Title: Suppressor APC domain-containing protein 2 (SAPCD2), Homo sapiens

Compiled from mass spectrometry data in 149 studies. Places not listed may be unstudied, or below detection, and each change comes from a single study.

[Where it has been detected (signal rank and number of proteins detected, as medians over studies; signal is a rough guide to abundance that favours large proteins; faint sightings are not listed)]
- hESC-derived organoids	#2300 of 7200 (1 study)
- Mast97 cells	#3000 of 8700 (1 study)
- MAST109 cells	#3400 of 8700 (1 study)
- MD55A3 cells	#3200 of 7700 (1 study)
- HAP1 cells	#3200 of 7200 (8 studies, middle half 2400 to 4100)
- BT-20 cells	#3500 of 8100 (1 study)
- RKO cells	#3400 of 7300 (3 studies, 2400 to 3600)
- QBI-293 cells	#3300 of 7000 (1 study)
- KCNR cells	#3800 of 8700 (1 study)
- 1321N1 cells	#4200 of 11000 (1 study)
- blastocyst	#3100 of 5800 (1 study)
- PANC-1 cells	#3700 of 7800 (1 study)
- MIA PaCa-2 cells	#3300 of 6100 (2 studies, 3200 to 3300)
- 22Rv1 cells	#3600 of 7300 (1 study)
- HEK293 cells	#4100 of 8800 (8 studies, middle half 3300 to 4900)
- LNCaP cells	#3600 of 6700 (3 studies, 3400 to 3900)
- NCI-H660 cells	#4300 of 9500 (1 study)
- Flp-In T-REx 293 cells	#4100 of 8300 (1 study)
- colon cancer cells	#3500 of 6100 (1 study)
- LNCaP AI cells	#3700 of 6700 (1 study)
- SH-SY5Y cells	#4300 of 9000 (4 studies, 3600 to 5800)
- OCI-Ly1 cells	#4100 of 7900 (1 study)
- OE33 cells	#3500 of 5500 (1 study)
- Huh7 cells	#4700 of 9800 (3 studies, 4600 to 4800)
- SW480 cells	#4200 of 7900 (5 studies, 3800 to 6000)
- BT-549 cells	#3300 of 4800 (1 study)
- HEK293 Flp-In cells	#4400 of 8400 (1 study)
- HCT116 cells	#4000 of 6700 (11 studies, middle half 3900 to 4300)
- cancer cell lines	#4200 of 7300 (1 study)
- K562 cells	#4100 of 6600 (2 studies, 3600 to 4500)
- MCF7 cells	#4400 of 7800 (7 studies, 3700 to 5600)
- D283 Med cells	#4900 of 9600 (1 study)
- T-REx-293 cells	#4800 of 8900 (1 study)
- LS180 cells	#5300 of 11000 (1 study)
- iPSC-derived midbrain progenitor cells	#4200 of 6700 (1 study)
- A2780 cells	#4600 of 7600 (2 studies, 4300 to 4900)
- OVCAR-8 cells	#4300 of 6600 (1 study)
- LS1034 cells	#4800 of 7900 (1 study)
- MCF7 and T47D cells	#4600 of 7400 (1 study)
- SW620 cells	#4700 of 7300 (2 studies, 4300 to 5100)
- Flp-In 293 cells	#4800 of 7700 (1 study)
- prostate cancer cells	#5400 of 9600 (1 study)
- RC-K8 cells	#4900 of 7800 (1 study)
- HEK293T cells	#4700 of 7100 (5 studies, 3100 to 5700)
- Jurkat cells	#4900 of 7600 (2 studies, 4600 to 5200)
- MDA-MB-468 cells	#5900 of 11000 (1 study)
- BLM cells	#5000 of 7700 (1 study)
- BE(2)-C cells	#4900 of 7400 (1 study)
- HaCaT cells	#5400 of 9000 (2 studies, 4900 to 5900)
- induced pluripotent stem cells	#5000 of 7700 (3 studies, 4200 to 5300)
- PC-3 cells	#5200 of 8300 (2 studies, 4200 to 6200)
- HT-29 cells	#5400 of 8300 (4 studies, 3100 to 6700)
- glioblastoma cells	#5000 of 7200 (1 study)
- DLD-1 cells	#5300 of 8100 (2 studies, 4500 to 6200)
- SNU-C5 cells	#5300 of 8000 (1 study)
- Ewing sarcoma cells	#5100 of 7300 (1 study)
- SK-N-BE(2) cells	#5200 of 7600 (1 study)
- cultured cancer cells	#5500 of 8300 (1 study)
- SNU-C5 cells (Homo sapiens with Escherichia coli)	#5700 of 9100 (1 study)
- trophectoderm-like cells	#5600 of 8600 (1 study)
- SK-MEL-28 cells	#6300 of 11000 (1 study)
- embryoid bodies	#5900 of 9500 (1 study)
- SEM cells	#5500 of 8100 (1 study)
- iPSC-derived cardiomyocytes	#6600 of 11000 (1 study)
- SW1463 cells	#6000 of 8600 (1 study)
- Merkel cell carcinoma xenograft tumor (Homo sapiens with Mus musculus)	#7200 of 11000 (1 study)

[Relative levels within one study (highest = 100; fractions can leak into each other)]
- HCC1187 cells 100, HCC1954 cells 72, MCF7 cells 72, SK-BR-3 cells 59, down to HCC1569 cells 32
- MCF7 cells 100, BT-20 cells 84, CAL-51 cells 65, HCC1419 cells 60, down to MDA-MB-157 cells 52
- MDA-MB-453 cells 100, HCC1937 cells 70, HCC2157 cells 64, MDA-MB-468 cells 58, down to MDA-MB-231 cells 32
- RKO cells 100, HT-29 cells 72, induced pluripotent stem cells 44
- 697 cells 100, HAL-01 cells 92, Kasumi-9 cells 85, MHH-CALL-2 cells 83, down to HPB-ALL cells 21
- CAL-33 cells 100, HEK293T cells 35, Jurkat cells 28, SK-N-AS cells 14
- HCT116 cells 100, RPE1 cells 64, HEK293T cells 45, U2OS cells 29

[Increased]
- FBL knockdown vs scrambled control, 96 h, in cultured human cells: 1.9-fold (n=3)
- pitavastatin plus GGPP vs pitavastatin alone, in BRAF-inhibitor resistant cells, in human K029A melanoma cells: 2-fold (n=3)
- large cell carcinoma vs adenocarcinoma, in early-stage non-small cell lung cancer tumours: 1.5-fold (n=22)
- large cell neuroendocrine carcinoma vs adenocarcinoma, in early-stage non-small cell lung cancer tumours: 2.4-fold (n=10)
- EZH2 inhibitor vs DMSO, in human OCI-Ly18 diffuse large B cell lymphoma cells: 1.6-fold (n=4)
- long-term zinc treatment vs untreated, in human PC-3 prostate cancer cells: 4-fold (n=3)
- JNJ-64619178 plus indisulam (96 h) vs DMSO, in human PSN1 pancreatic cancer cells: 1.7-fold (n=8)
- 1 nM R1881 for 14 h vs DMSO, in human VCaP prostate cancer cells after 2 days in hormone-deprived medium: 1.6-fold (n=3)
- 1 nM R1881 for 28 h vs DMSO, in human VCaP prostate cancer cells after 2 days in hormone-deprived medium: 1.6-fold (n=3)

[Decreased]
- long-term zinc treatment vs untreated, in human 22Rv1 prostate cancer cells: 2.4-fold (n=3)
- PeS-9 (4 µM, 48 h) vs DMSO vehicle, in human 22Rv1 prostate cancer cells: quantified only in DMSO 48 h (n=3)
- gemcitabine (20 nM, 24 h) vs untreated, in human A375 melanoma cells: 1.8-fold (n=3)
- vemurafenib (24 h) vs untreated, in human A375 melanoma cells: 1.7-fold (n=3)
- gefitinib (48 h) vs untreated, both with control siRNA, in human A431 epidermoid carcinoma cells: 1.4-fold (n=3)
- gefitinib (48 h) vs untreated, both with BCL6 siRNA, in human A431 epidermoid carcinoma cells: 1.3-fold (n=3)
- A. baumannii outer membrane vesicles (100 μg/ml, 3 h) vs PBS, in human A549 lung epithelial cells: 2.3-fold (n=5)
- triciribine (6 h) vs DMSO (6 h), in human ALL-SIL T-cell acute lymphoblastic leukemia cells: 1.3-fold (n=4)
- 20 µM E2 vs untreated, in human BT474 breast cancer cells: 1.7-fold (n=4)
- ancestral SARS-CoV-2 (3 days) vs UV-inactivated ancestral virus, in human Calu-3 lung adenocarcinoma cells: 1.3-fold (n=3)
- Torin plus ATR inhibitor vs Torin alone, in cultured human cells (FamC set): 1.4-fold (n=4)
- Torin plus ATR inhibitor vs Torin alone, in cultured human cells (FamB set): 1.5-fold (n=4)
- YRDC knockdown vs control knockdown, both in high threonine medium, in human GSC456 glioblastoma stem cells: 1.3-fold (n=4)
- gefitinib-resistant HCC827/GR vs parental HCC827, in human HCC827 lung adenocarcinoma cells: quantified only in HCC827 parental (n=3)
- hypoxia (1% O2, 1 week) vs normoxia (21% O2), in human HEK293 wild-type cells: 1.9-fold (n=3)
- doxycycline-induced AFG3L2 E408Q vs uninduced (DMSO), in human HEK cells with inducible His-tagged AFG3L2: 1.5-fold (n=5)
- doxycycline-induced SPG7 E409Q vs uninduced (DMSO), in human HEK cells with inducible His-tagged SPG7: 3.2-fold (n=5)
- chronic heat stress 39 °C for 4 days vs 37 °C, Hsp90β knockout, in human HEK293T cells: 3.1-fold (n=3)
- MG132 vs DMSO in complete medium, in human HEK293T cells: 2.2-fold (n=4)
- diclofenac plus interleukin-6 vs interleukin-6 alone, in human HepG2 hepatoma cells: 2.6-fold (n=3)
- diclofenac vs DMSO vehicle, in human HepG2 hepatoma cells: 2.8-fold (n=3)
- venetoclax-azacitidine resistant subline vs parental, in human HL-60 acute myeloid leukemia cells: 1.9-fold (n=4)
- PHD2 and GSTP1 double knockout vs control, in human HT29 colorectal cancer cells: 3.7-fold (n=3)
- 10 mM FAC with copper vs untreated, in human Huh7 hepatoma cells: 2.3-fold (n=4)
- replicative senescent vs proliferative, in NP-40-insoluble fraction of human IMR90 lung fibroblasts: quantified only in Proliferative (n=4)
- replicative senescent vs proliferative, both ATP-supplemented, in NP-40-insoluble fraction of human IMR90 lung fibroblasts: quantified only in Proliferative ATP (n=4)
- Inflachromene (5 days) vs untreated, in proliferative early-passage human IMR90 lung fibroblasts: quantified only in untreated (n=3)
- serum starvation (0.01% FBS, 1 day) vs complete medium, in proliferative early-passage human IMR90 lung fibroblasts: quantified only in untreated (n=3)
- replicative senescence vs proliferative cells, in human IMR90 lung fibroblasts: 1.6-fold (n=4)
- replicative senescence vs proliferative, in human IMR90 lung fibroblasts: 1.7-fold (n=4)
- induced hepatocytes vs iPSCs, both control, in induced hepatocytes differentiated from human iPSCs in culture vs human induced pluripotent stem cells: quantified only in iPSC control (n=5)
- day 1 vs day 0 of neuronal differentiation, in H9 human embryonic stem cells differentiating into induced neurons by NGN2 induction: 1.9-fold (n=2)
- day 2 vs day 0 of neuronal differentiation, in H9 human embryonic stem cells differentiating into induced neurons by NGN2 induction: 1.7-fold (n=2)
- day 4 vs day 0 of neuronal differentiation, in H9 human embryonic stem cells differentiating into induced neurons by NGN2 induction: 2.5-fold (n=2)
- day 6 vs day 0 of neuronal differentiation, in H9 human embryonic stem cells differentiating into induced neurons by NGN2 induction: 2.2-fold (n=2); this study has 3 more such comparisons
- day 7 of neuronal induction vs undifferentiated iPSCs, in human iPSC-derived cells carrying doxycycline-inducible NGN2, cultured feeder-free: quantified only in iPSC (n=3)
- day 14 of neuronal induction vs undifferentiated iPSCs, in human iPSC-derived cells carrying doxycycline-inducible NGN2, cultured feeder-free: quantified only in iPSC (n=3)
- day 3 of neuronal differentiation vs undifferentiated iPSCs, in human KOLF2.1J iPSCs differentiated into neurons in culture: 1.8-fold (n=5)
- day 7 of neuronal differentiation vs undifferentiated iPSCs, in human KOLF2.1J iPSCs differentiated into neurons in culture: 4.1-fold (n=5)
- day 14 of neuronal differentiation vs undifferentiated iPSCs, in human KOLF2.1J iPSCs differentiated into neurons in culture: quantified only in day 0 (n=5)
- day 21 of neuronal differentiation vs undifferentiated iPSCs, in human KOLF2.1J iPSCs differentiated into neurons in culture: quantified only in day 0 (n=5)
- pitavastatin (24 h) vs DMSO, in BRAF-inhibitor resistant cells, in human K029A melanoma cells: 2.1-fold (n=3)
- ATP6V1E1 knockdown vs non-targeting control, in lysosomes isolated by Lyso-IP from human K562 CRISPRi cells (total lysosomal extract): 2.2-fold (n=3)
- 10 nM R1881 vs ethanol vehicle, in human LNCaP cells grown in charcoal-stripped serum medium: 3.3-fold (n=3)
- compound T (48 h) vs DMSO, in human LNCaP cells: 6.5-fold (n=3)
- day 15 of differentiation vs day 0, wild type, in human LUHMES cells differentiated towards neurons in culture: 2-fold (n=3)
- TGF-β1 vs untreated, in human LX-2 hepatic stellate cell line lysates: 1.6-fold (n=6)
- tamoxifen-resistant (TAMR) vs parental, both serum-starved and unstimulated, in human MCF7 breast cancer cells: 2-fold (n=3)
- IFNγ (250 U/ml, 48 h) vs untreated, in human MD55A3 melanoma cells: quantified only in Untreated (n=2)
- palbociclib (7 days) vs DMSO, in serum-containing medium, in human MDA-MB-231 breast cancer cells: 2.4-fold (n=2)
- palbociclib (7 days) vs DMSO, serum-free medium for the last 24 h, in human MDA-MB-231 breast cancer cells: 1.8-fold (n=3)
- WEHI-092 (10 µM, 24 h) vs DMSO, in human MDA-MB-231 breast cancer cells: 2.1-fold (n=5)
- WEHI-092 (24 h) vs DMSO, in human MDA-MB-231 breast cancer cells: 2.1-fold (n=5)
- radioresistant vs parental (radiosensitive), in human MDA-MB-231 triple-negative breast cancer cells: quantified only in parental (n=3)
- talazoparib (50 nM, 48 h) vs DMSO, in human MEL202 uveal melanoma cells with SF3B1 R625G mutation: 1.6-fold (n=3)
- JPH203 vs untreated, in human MIA PaCa-2 pancreatic cancer cells: 1.8-fold (n=3)
- palbociclib (24 h) vs DMSO, in human MM.1S multiple myeloma cells: 1.6-fold (n=2)
- YKL-06-102 (24 h) vs DMSO, in human MM.1S multiple myeloma cells: 1.5-fold (n=2)
- IFN-γ (48 h) vs no IFN-γ, both with PTP4A1 siRNA, in human NCI-H1944 lung adenocarcinoma cells: 1.9-fold (n=3)
- compound T (48 h) vs DMSO, in human NCI-H660 cells: 2.1-fold (n=3)
- PRLX-93936 (500 nM, 10 h) vs DMSO, in human PANC-1 pancreatic cancer cells: 1.5-fold (n=3)
- 5 uM brequinar (24 h) vs DMSO, in human PaTu-8902 pancreatic cancer cells: 1.4-fold (n=3)
- 500 nM brequinar (24 h) vs DMSO, in human PaTu-8988T pancreatic cancer cells: 1.3-fold (n=3)
- 5 uM brequinar (24 h) vs DMSO, in human PaTu-8988T pancreatic cancer cells: 2.2-fold (n=3)
- compound T (48 h) vs DMSO, in human PC3 cells: quantified only in PC3 DMSO (n=3)
- β-boswellic acid (50 µM, 48 h) vs untreated, in human PC-3 prostate cancer cells: 3.8-fold (n=3)
- ZNF217 knockout vs wild type, in human RC-K8 lymphoma cell clones: 1.5-fold (n=4)
- differentiation for 10 days vs undifferentiated, wild type, in human SH-SY5Y neuroblastoma cells: quantified only in WT undifferentiated (n=3)
- DOT1L inhibitor plus EZH2 inhibitor vs DMSO, in human SU-DHL-6 diffuse large B cell lymphoma cells: 2.1-fold (n=4)
- hypoxia vs normoxia, both at pH 6.4, in human SW1222 colorectal cancer cells: 3.5-fold (n=3)
- acidic pH 6.4 vs pH 7.4, both in hypoxia, in human SW1222 colorectal cancer cells: 3.5-fold (n=3)
- SW620 vs SW480 cells, in human SW620 colorectal adenocarcinoma cells vs human SW480 colorectal adenocarcinoma cells: 1.8-fold (n=3)
- Pladienolide B (1.5 nM, 48 h) vs untreated, in human SW620 colorectal adenocarcinoma cells: 1.4-fold (n=3)
- Semliki Forest virus infection vs mock, in human THP-1 cells: quantified only in mock (n=4)
- 40 nM bis-HTE-dd-cGAMP for 18 h vs untreated, in human THP-1 monocytic cells: 3.2-fold (n=4)
- 2% DMSO vs N2B27 medium without DMSO, in human naive pluripotent stem cells differentiated in 2D culture toward trophectoderm: 1.7-fold
- temozolomide for 3 days vs untreated, in human U251 glioblastoma cells under continuous temozolomide treatment: 2-fold (n=5)
- temozolomide for 6 days vs untreated, in human U251 glioblastoma cells under continuous temozolomide treatment: 2.1-fold (n=5)
- temozolomide for 10 days vs untreated, in human U251 glioblastoma cells under continuous temozolomide treatment: 1.9-fold (n=5)
- 100 mM ethanol for 48 h vs untreated, in human VL-17A cells (HepG2 derivative overexpressing alcohol dehydrogenase and CYP2E1): 2.8-fold (n=5)

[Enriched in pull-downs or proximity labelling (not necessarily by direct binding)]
- anti-SND1 pull-down vs IgG, uninfected cells, in co-immunoprecipitations from human A549-ACE2 cells: 4.3-fold (n=2)
- anti-SND1 pull-down vs IgG, SARS-CoV-2 infected cells, in co-immunoprecipitations from human A549-ACE2 cells: 3.3-fold (n=2)
- FLAG-PLIN5 pull-down vs FLAG-β-Gal pull-down, in anti-FLAG pull-downs from human AC16 cardiomyocytes: quantified only in PLIN5 wt IP (n=3)
- FLAG-PLIN5(Δ461-463) pull-down vs FLAG-β-Gal pull-down, in anti-FLAG pull-downs from human AC16 cardiomyocytes: quantified only in PLIN5 Δ461-463 IP (n=3)
- EGFP-MAST1 truncation mast27 pull-down vs EGFP alone, in GFP-Trap pull-downs from human HEK293 cells overexpressing EGFP-tagged constructs: 120-fold (n=3)
- EGFP-MAST1 truncation mast116 pull-down vs EGFP alone, in GFP-Trap pull-downs from human HEK293 cells overexpressing EGFP-tagged constructs: 150-fold (n=3)
- EGFP-MAST1 truncation mast168 pull-down vs EGFP alone, in GFP-Trap pull-downs from human HEK293 cells overexpressing EGFP-tagged constructs: 120-fold (n=3)
- GlcNAz labeling vs no GlcNAz, in GlcNAz click-chemistry pull-downs from human HEK293T cells: 5-fold (n=3)

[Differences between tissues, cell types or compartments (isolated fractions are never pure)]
- HT-29 cells vs iPSCs, in Homo sapiens: 1.6-fold higher (n=3)
- RKO cells vs iPSCs, in Homo sapiens: 2.2-fold higher (n=3)

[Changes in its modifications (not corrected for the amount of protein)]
- S157 phosphorylation (Q86UD0): 10% serum (10 min) vs untreated, in human DLD-1 cells: 3-fold lower (n=4)
- S276 phosphorylation (Q86UD0): 10% serum (10 min) vs untreated, in human HaCaT cells: 3.7-fold higher (n=4)
- S276 phosphorylation (Q86UD0): glucagon vs vehicle, in human hepatocellular carcinoma cells, phosphopeptide-enriched: quantified only in glucagon (n=4)
- S276 phosphorylation (Q86UD0): cisplatin for 24 h vs untreated, V5 control cells, in human OVCAR5 ovarian cancer cells: 3.1-fold lower (n=4)
- S276 phosphorylation (Q86UD0): cisplatin for 24 h vs untreated, V5-CT45 cells, in human OVCAR5 ovarian cancer cells: 3.4-fold lower (n=4)
- S276 phosphorylation (Q86UD0): okadaic acid vs untreated, in human retinal pigment epithelial cells: 1.6-fold higher (n=3)
- S276 phosphorylation (Q86UD0): DYRK1A(WT)-SFB overexpression vs parental, in human RPE-1 retinal pigment epithelial cells: 3.5-fold lower (n=4)
- S276 phosphorylation (Q86UD0): kinase-dead DYRK1A(K188R)-SFB vs wild-type DYRK1A-SFB overexpression, in human RPE-1 retinal pigment epithelial cells: 3.3-fold higher (n=4)
- Y81 phosphotyrosine (pY-IP enriched phosphorylation) (Q86UD0): 10000 nM midostaurin vs vehicle, in human MV4-11 leukemia cells: 2.3-fold lower (n=2)